**nas-11 – Zinc metalloproteinase nas-11 in Caenorhabditis elegans [Q21432]**

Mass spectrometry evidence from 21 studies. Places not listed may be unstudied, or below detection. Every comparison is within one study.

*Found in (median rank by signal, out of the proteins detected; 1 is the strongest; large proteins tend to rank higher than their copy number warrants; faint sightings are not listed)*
- adult worm | #380 of 1900 (1 study)
- whole animal | #1700 of 4700 (4 studies, 1400 to 2100)
- whole body | #1900 of 5200 (6 studies, 1500 to 2300)
- whole organism | #1900 of 4100 (6 studies, 880 to 3600)
- L4 larva | #2300 of 6000 (1 study)
- young adult | #2200 of 5200 (2 studies)
- gonad | #1600 of 2700 (1 study)

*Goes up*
- single whole adult Caenorhabditis elegans worms; adult day 10 vs adult day 1: 14-fold (n=10)
- single whole adult Caenorhabditis elegans worms; adult day 5 vs adult day 1: 6.9-fold (n=11)
- single whole adult Caenorhabditis elegans worms; adult day 10 vs adult day 5: 1.9-fold (n=10)
- insoluble protein aggregates from Caenorhabditis elegans; day 6 vs day 0, wild type: 3.8-fold (n=3)
- whole adult C. elegans worms; day 15 vs day 1 of adulthood, wild type: 1.6-fold (n=4)
- whole adult Caenorhabditis elegans worms fed E. coli HT115; ncl-1 RNAi vs control RNAi at adult day 12: 1.6-fold (n=5)
- whole adult Caenorhabditis elegans worms fed E. coli HT115; adult day 12 vs adult day 2, both control RNAi: 4.5-fold (n=5)

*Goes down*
- whole 4-day-old adult Caenorhabditis elegans EG1285 unc-47p::GFP GABAergic reporter worms; 200 µg/mL silica nanoparticles vs water mock control: 2.2-fold (n=6)